Glycine max GLYMA_13G237700, Maturation protein pPM32

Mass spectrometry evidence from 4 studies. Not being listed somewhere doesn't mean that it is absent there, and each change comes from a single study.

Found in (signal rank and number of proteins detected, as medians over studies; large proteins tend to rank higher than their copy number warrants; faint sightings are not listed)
  radicle — #51 of 3100 (1 study)
  tempeh (microbial community with Glycine max) — #58 of 1100 (1 study)
  soy milk — #70 of 160 (1 study)
  root — #910 of 5500 (1 study)
  tofu — #700 of 1300 (1 study)

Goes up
  roots including hypocotyl of 4-day-old soybean seedlings, cultivar Enrei; flooding (2 days) vs non-flooded, in wild type: 1.8-fold (n=3)